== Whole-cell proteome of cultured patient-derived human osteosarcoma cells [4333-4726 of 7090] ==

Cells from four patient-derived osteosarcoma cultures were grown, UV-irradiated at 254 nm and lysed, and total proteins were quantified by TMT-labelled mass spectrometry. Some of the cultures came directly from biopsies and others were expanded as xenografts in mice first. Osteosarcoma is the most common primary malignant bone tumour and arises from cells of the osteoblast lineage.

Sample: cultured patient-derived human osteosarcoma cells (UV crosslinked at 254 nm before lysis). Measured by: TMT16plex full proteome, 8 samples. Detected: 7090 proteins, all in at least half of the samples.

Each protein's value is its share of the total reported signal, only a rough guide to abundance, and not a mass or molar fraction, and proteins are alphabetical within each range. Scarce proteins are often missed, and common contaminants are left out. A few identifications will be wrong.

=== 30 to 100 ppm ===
Acyl-coenzyme A thioesterase 2, mitochondrial (A0A087X0W7); AAR2; ABLIM1; ACOT8; ACOX3; ACSF2; ACSS3; ACTG1; ACTL8; ADAM17; AGTRAP; AKAP17A; AKT2; ALG6; ANKRD13A; ANKRD28; ANKRD44; ANKRD52; AP1S1; AP4E1; APC; ARHGAP21; ARHGEF28.
ARHGEF40; ARL2BP; ARL8B; ARNT; ARSB; ASDURF; ATF6; ATF7; ATP7A; ATPAF1; B3GAT3; B3GLCT; B4GALT1; BABAM2; BACC1; BAG1; BCKDHB; BCL7A; BCR; BCS1L; BRD7; BRI3BP; BRK1.
BSDC1; BUB1; C8orf82; CACTIN; CALCOCO1; CAMK1D; CAND2; CASC3; CASP1; CBWD2; CCDC167; CCNK; CD276; CD55; CDKN2A; CEP135; CEP350; CEP97; CFAP298; CHAC2; CIAO3; CIR1; CKAP2L.
CLDN11; CLK3; COIL; COL7A1; COL8A1; COL9A3; COMMD2; COMMD4; CPNE2; CPTP; CRELD2; CSNK1G3; CTBS; CWC25; CXADR; CYBC1; DAB2IP; DAP; DAPK3; DAXX; DCAKD; DDAH2; DDRGK1.
DDX51; DERPC; DGKA; DIP2A; DMXL1; DNAJC1; DNAJC21; DOCK9; DTNBP1; DTWD1; DUSP3; DXO; DYNLL1; Golgi SNAP receptor complex member 2 (E7EQ34); E9PSI1; ECD; ELP6; ENDOG; ENO3; EP300; EPHA7; ETHE1; EXOC6.
EXT1; FADS1; FAM162A; FAM210A; FBXW9; FIP1L1; FMNL3; FOXK2; FUT11; FYTTD1; GALNT10; GCNT1; GLUL; GMEB1; GMNN; GMPR2; GNAI2; GNAI3; GNG12; GNPDA2; GOLGA7; GOLPH3L; GORASP2.
GPRIN1; GPS2; GRN; GSDMD; H2AZ1; HAUS5; HDAC6; HEATR6; HEBP2; HELZ; HIF1AN; HIRA; HMG20B; HMGCL; HMGN5; HOOK2; HSDL1; HYCC1; IFT70A; IGSF8; INPP4A; ISCA1; ITPK1.
ITPR2; ITPRIP; JAG1; KANSL3; KAT2A; KCNMA1; KCTD3; KDM3A; KIAA0430; KIF13B; KIF7; KRAS; KTI12; LATS1; LENG1; LGALS8; LOC728395; LPCAT2; LRRC7; LRRC8D; LSM2; LUC7L2; MAPK7.
MARCKS; MED18; MED25; MED4; METTL1; METTL16; METTL5; MEX3D; MFN1; MGRN1; MIB1; MICALL2; MIS12; MKLN1; MLLT1; MMAB; MPHOSPH8; MPLKIP; MRM1; MRPL10; MRPL18; MRPL33; MRPS24.
MRPS6; MSI2; MTMR10; MTMR14; MYD88; MYL9; NAT14; NAV3; NCOA2; NDUFAF4; NDUFB3; NDUFB4; NEO1; NFAT5; NFATC1; NFX1; NGLY1; NHP2; NKIRAS2; NKTR; NOM1; NR2C2; NRAS.
NRBF2; NSL1; NT5C; NUBPL; NUDT1; NUDT16L1; NUDT19; OBI1; OMA1; ORC5; OSBPL1A; OSBPL6; PAM; PCBD1; PFDN4; PHF8; PIEZO1; PIGG; PIK3CB; PITPNC1; PLGRKT; PODXL; POGK.
POLE3; POP4; PRKCD; PRKD1; PRKD2; PRPF38A; PRTFDC1; PRUNE2; PTBP2; PTER; PTP4A2; PTPN13; PTPRG; PTPRM; PTS; PXDC1; PYROXD1; QRSL1; QSOX1; RAB11FIP1; RAB30; RAB33B; RABEP2.
RABIF; RAC1; RALA; RALGAPB; RALGPS2; RBL1; RBM42; RCN3; RDH13; RDH14; REXO1; RFX5; RIOK3; RMI1; RNF31; RNGTT; ROBO1; RPAP2; RPP14; RTL8C; RUNX1; S100A6; SAAL1.
SAMD4B; SBF1; SCAMP4; SCML2; SEMA3C; SENP3-EIF4A1; SETD2; SGCB; SGTA; SKA3; SLC25A4; SLC26A2; SLC38A5; SLC39A14; SLC5A3; SMURF2; SMYD2; SNX29; SORBS2; SPC24; SPOUT1; SQLE; SRA1.
STEEP1; STX10; STX17; STX2; STXBP2; SVIP; SYNJ1; SYNJ2BP-COX16; SZRD1; TACC1; TACO1; TAF4; TANGO6; TBC1D20; TBC1D24; TBC1D8B; TBL1X; TCEAL4; TDRD7; TEX30; TFAP4; THEM6; TIA1.
TMCO1; TMEM106B; TMEM11; TMEM30A; TMEM70; TNFAIP8; TNIP1; TOM1L1; TOMM20; TOMM7; TPBG; TRAPPC2L; TRIM3; TRIT1; TSPYL5; TTL; TTYH3; TUBGCP4; TVP23C-CDRT4; TXNRD2; UAP1L1; UBE2R2; UBN1.
UBTD1; UCKL1; UFM1; UQCC1; VPS37A; VPS8; WDFY3; WDR55; WDR6; WDR61; WDR62; WDSUB1; WIPF2; WRAP53; XRCC4; XYLB; YIF1A; YIPF5; ZC3H13; ZGPAT; ZMYND11; ZNF346; ZNF384.
ZNF451; ZNF532; ZNFX1.